## Protein abundance in human CHLA-25 Ewing sarcoma cells carrying an uninduced EWSR1-ERG shRNA [1-428 of 4710]

CHLA-25 is a Ewing sarcoma cell line that carries an EWSR1-ERG fusion. The fusion is a chimeric ETS transcription factor that drives the tumour's gene expression program. The cells contain a doxycycline-inducible shRNA against the fusion, and this material was grown without doxycycline.

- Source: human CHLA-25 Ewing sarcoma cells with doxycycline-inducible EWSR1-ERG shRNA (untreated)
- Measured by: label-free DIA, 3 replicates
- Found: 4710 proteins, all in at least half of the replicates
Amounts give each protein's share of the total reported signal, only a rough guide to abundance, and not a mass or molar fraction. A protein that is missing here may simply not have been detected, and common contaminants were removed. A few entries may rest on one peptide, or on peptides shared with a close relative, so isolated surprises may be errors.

PKM: 2.3%; GAPDH: 2.1%; ENO1: 1.9%; HSPA8: 1.6%; FLNA: 1.2%; EEF2: 1.1%; COL1A1: 0.97%; H4C1: 0.96%; VIM: 0.91%; FN1: 0.8%; HSP90AB1: 0.74%; DPYSL2: 0.74%; UBA1: 0.73%; HSPD1: 0.71%; PGK1: 0.68%; ACTBL2: 0.68%.
LDHA: 0.63%; HNRNPK: 0.52%; ALDOA: 0.51%; VCP: 0.5%; MYH9: 0.5%; CAPN1: 0.49%; HSP90B1: 0.46%; CALR: 0.44%; HSP90AA1: 0.44%; HNRNPA2B1: 0.42%; HNRNPU: 0.42%; CCT3: 0.4%; HSPA5: 0.39%; FASN: 0.39%; PRKDC: 0.39%; TUBB: 0.37%.
PHGDH: 0.37%; GSTP1: 0.37%; TPI1: 0.36%; DYNC1H1: 0.36%; EEF1G: 0.35%; IPO5: 0.34%; COL1A2: 0.34%; ATP5F1B: 0.33%; PDIA3: 0.32%; CLTC: 0.31%; PRDX1: 0.3%; TRAP1: 0.3%; LDHB: 0.29%; TKT: 0.28%; DPYSL5: 0.27%; PIK3AP1: 0.27%.
SEPTIN10: 0.26%; PGD: 0.26%; AARS1: 0.26%; HUWE1: 0.26%; HSPH1: 0.25%; ATP5F1A: 0.25%; GANAB: 0.25%; QARS1: 0.24%; CCT8: 0.24%; PPIA: 0.24%; YWHAE: 0.24%; CANX: 0.23%; YBX1: 0.22%; NPM1: 0.22%; GDI2: 0.22%; NCL: 0.22%.
AGL: 0.22%; TCP1: 0.21%; ABCF1: 0.21%; HSPA9: 0.21%; NONO: 0.21%; HNRNPM: 0.21%; CCT4: 0.21%; XRCC6: 0.21%; ACIN1: 0.21%; PFN1: 0.21%; ATIC: 0.21%; DDX21: 0.2%; CCT2: 0.2%; XRCC5: 0.2%; PDIA4: 0.2%; VCL: 0.2%.
FKBP4: 0.2%; H1-5: 0.19%; VDAC1: 0.19%; AHCY: 0.19%; TRIM28: 0.19%; RPSA: 0.19%; DHX9: 0.18%; PRDX3: 0.18%; NASP: 0.18%; MSN: 0.18%; CKB: 0.18%; RAN: 0.18%; CCT7: 0.18%; KPNB1: 0.18%; HNRNPL: 0.18%; CFL1: 0.17%.
PCBP2: 0.17%; MINPP1: 0.17%; ENO2: 0.17%; ANXA5: 0.17%; EEF1A2: 0.17%; EPB41L2: 0.17%; RPS3: 0.17%; RPS8: 0.16%; RACK1: 0.16%; AP2A1: 0.16%; YWHAZ: 0.16%; ILF3: 0.16%; PTBP1: 0.16%; SMC3: 0.16%; EIF4A1: 0.15%; RNF213: 0.15%.
PDIA6: 0.15%; PPA1: 0.15%; P4HB: 0.15%; CSE1L: 0.15%; DNAH8: 0.15%; CCT5: 0.15%; PRDX2: 0.15%; HSPA4: 0.15%; ANXA2: 0.15%; RPL4: 0.15%; G6PD: 0.15%; PCNA: 0.14%; PFKP: 0.14%; PRDX6: 0.14%; MDH2: 0.14%; PGAM1: 0.14%.
EPRS1: 0.14%; PCBP1: 0.14%; SFPQ: 0.14%; ACTN4: 0.14%; CD99: 0.14%; VDAC2: 0.14%; RPS3A: 0.14%; PTGES3: 0.14%; MATR3: 0.13%; TLN1: 0.13%; SHMT2: 0.13%; SCYL2: 0.13%; FSCN1: 0.13%; ACO2: 0.13%; NAP1L1: 0.13%; KHSRP: 0.13%.
SRP68: 0.13%; RPL3: 0.13%; COL2A1: 0.13%; PRKCSH: 0.13%; UCHL1: 0.13%; SPTBN1: 0.13%; HNRNPF: 0.13%; RPL7A: 0.13%; UBE2L3: 0.12%; ANXA6: 0.12%; CAND1: 0.12%; POTEI: 0.12%; HNRNPD: 0.12%; TUFM: 0.12%; HSPA4L: 0.12%; HNRNPC: 0.12%.
GLG1: 0.12%; RPL9: 0.12%; SERBP1: 0.12%; TUBB3: 0.11%; RPS2: 0.11%; GPI: 0.11%; STIP1: 0.11%; MAPRE1: 0.11%; CD2BP2: 0.11%; FYN: 0.11%; CERT1: 0.11%; LTA4H: 0.11%; RPLP1: 0.11%; RPS4X: 0.11%; CCT6A: 0.1%; NOP2: 0.1%.
ACLY: 0.1%; SLC12A2: 0.1%; LMBRD1: 0.1%; CHMP4A: 0.1%; EEF1D: 0.1%; FLNB: 0.099%; HSPB1: 0.097%; SND1: 0.097%; PA2G4: 0.096%; APEX1: 0.095%; CAD: 0.094%; SORD: 0.094%; IQGAP1: 0.094%; SUPT6H: 0.093%; PARP1: 0.093%; OTUD6B: 0.093%.
FUBP1: 0.093%; RTN4: 0.092%; SPTAN1: 0.091%; EIF3A: 0.091%; RPL7: 0.091%; SF3B3: 0.09%; MDH1: 0.09%; GDI1: 0.09%; TALDO1: 0.089%; GART: 0.089%; RPL23: 0.089%; PEBP1: 0.089%; DBN1: 0.089%; YWHAQ: 0.088%; NRDC: 0.088%; CES4A: 0.088%.
LMNB1: 0.087%; RPL6: 0.087%; SNRNP200: 0.087%; HSD17B10: 0.087%; PPP2R1A: 0.087%; HNRNPR: 0.087%; MTHFD1: 0.086%; CHRD: 0.086%; HNRNPA1: 0.086%; CAP1: 0.086%; SSB: 0.086%; SPTA1: 0.086%; PPIB: 0.086%; RPL12: 0.086%; RNH1: 0.085%; RPS15: 0.085%.
DDX5: 0.084%; HYOU1: 0.084%; LRPPRC: 0.084%; TBL3: 0.084%; EXOSC3: 0.084%; RPL5: 0.084%; TUBA1C: 0.083%; CTSD: 0.083%; RPN1: 0.083%; YARS1: 0.083%; HSP90AB4P: 0.083%; NUDC: 0.083%; RRBP1: 0.082%; EEF1B2: 0.082%; RPS17: 0.082%; NARS1: 0.082%.
CAPRIN1: 0.082%; ESD: 0.082%; YWHAB: 0.082%; PRPF8: 0.081%; PARK7: 0.081%; U2AF2: 0.08%; RPS14: 0.08%; KARS1: 0.079%; VARS1: 0.079%; ACOT7: 0.079%; SUPT16H: 0.079%; RPL8: 0.079%; ILF2: 0.079%; NUDT5: 0.078%; RPS18: 0.078%; RSBN1L: 0.078%.
ANXA1: 0.078%; ARHGAP17: 0.077%; EIF3B: 0.077%; SRSF1: 0.077%; SGF29: 0.077%; PSMA1: 0.077%; CLIC1: 0.076%; EPB41: 0.076%; RPS7: 0.076%; HNRNPUL2: 0.075%; TNKS1BP1: 0.075%; RPL13: 0.075%; FH: 0.075%; DDX17: 0.074%; RPS5: 0.074%; PLEC: 0.073%.
PHB1: 0.073%; PAICS: 0.073%; EEF1A1: 0.073%; XPO1: 0.072%; RPS6: 0.072%; COPA: 0.071%; ITGA6: 0.071%; ATP1A1: 0.071%; MCM3: 0.07%; KIF5B: 0.07%; MAT2A: 0.07%; MAP4: 0.07%; SERPINH1: 0.07%; RPS19: 0.069%; GMPS: 0.068%; CLIC4: 0.068%.
RPS13: 0.067%; PHB2: 0.067%; YWHAH: 0.066%; G3BP1: 0.066%; RPL18: 0.066%; YWHAG: 0.065%; RRM1: 0.065%; ARHGDIA: 0.065%; CAPZA1: 0.065%; MYH10: 0.065%; CYB5R3: 0.065%; RDX: 0.064%; MCM5: 0.064%; IARS1: 0.064%; EIF5A: 0.064%; CAPZB: 0.064%.
TUBB2A: 0.064%; MED14: 0.064%; MARS1: 0.063%; CCAR2: 0.063%; IGF2R: 0.063%; CS: 0.063%; EIF4G1: 0.062%; HNRNPA0: 0.062%; NES: 0.062%; SSRP1: 0.062%; HSP90AB2P: 0.062%; SF3B1: 0.061%; HMGB1: 0.061%; ATXN10: 0.061%; TUBB4B: 0.061%; PSMD2: 0.06%.
PSMC3: 0.06%; PTMA: 0.059%; SYNCRIP: 0.059%; AK2: 0.058%; UTP3: 0.058%; HNRNPUL1: 0.058%; DARS1: 0.057%; NCOR2: 0.057%; IPO7: 0.057%; RPL11: 0.057%; MCM2: 0.056%; PRPF19: 0.056%; LARS1: 0.056%; RUVBL1: 0.056%; SNRPD3: 0.055%; MCM4: 0.055%.
PDCD6IP: 0.055%; PPWD1: 0.055%; PFAS: 0.055%; CSDE1: 0.054%; MCM7: 0.054%; USP5: 0.054%; MAGEE1: 0.054%; ITGB1: 0.054%; RPS11: 0.054%; ALDH9A1: 0.054%; UBE2N: 0.054%; SF3B2: 0.054%; DDB1: 0.054%; HNRNPDL: 0.054%; NUMA1: 0.053%; TUBB8: 0.053%.
HDGF: 0.053%; C1QBP: 0.053%; RPS9: 0.053%; GNA13: 0.053%; CALM1: 0.053%; RPN2: 0.052%; RARS1: 0.052%; COL3A1: 0.052%; TNPO1: 0.052%; FCGRT: 0.052%; PSMD1: 0.052%; AKAP12: 0.052%; RPS15A: 0.052%; RANBP1: 0.052%; HNRNPA3: 0.052%; GOT2: 0.052%.
RPS23: 0.052%; PSMC2: 0.052%; CACYBP: 0.051%; METAP2: 0.051%; ALDH18A1: 0.051%; IGF2BP1: 0.051%; RUVBL2: 0.051%; THRAP3: 0.051%; HADHA: 0.05%; UBR4: 0.05%; LMAN1: 0.05%; CBR1: 0.05%; PGLS: 0.05%; URB1: 0.05%; MCM6: 0.05%; OGA: 0.05%.
RPL23A: 0.049%; DHX15: 0.049%; DNAJB1: 0.049%; RTCB: 0.049%; RPL14: 0.049%; HMGB2: 0.049%; PSMA2: 0.049%; IMPDH2: 0.049%; SYNE2: 0.049%; RPS16: 0.049%; SNRPD2: 0.048%; RPL10A: 0.048%; ECH1: 0.048%; DDX39B: 0.048%; RPS25: 0.048%; RPLP2: 0.048%.
ACTR2: 0.048%; COPB1: 0.047%; RAB7A: 0.047%; PGM1: 0.047%; PSMD3: 0.047%; TUBB6: 0.046%; PSMC1: 0.046%; PSMC4: 0.046%; SF3A1: 0.046%; COMT: 0.046%; KHDRBS1: 0.046%; DDX1: 0.045%; HADH: 0.045%; PUF60: 0.045%; ALYREF: 0.045%; HCK: 0.045%.
AKR1A1: 0.045%; RPL22: 0.045%; SLC3A2: 0.045%; STMN1: 0.044%; GARS1: 0.044%; GLRX3: 0.044%; CTPS1: 0.044%; MIF: 0.044%; SLC25A4: 0.044%; CHD6: 0.044%; VDAC3: 0.044%; DNM1L: 0.044%.

Collagen I chains, fibronectin and vimentin rank high, which suggests a matrix-rich mesenchymal phenotype. Phosphoglycerate dehydrogenase, the first enzyme of serine synthesis, is also prominent.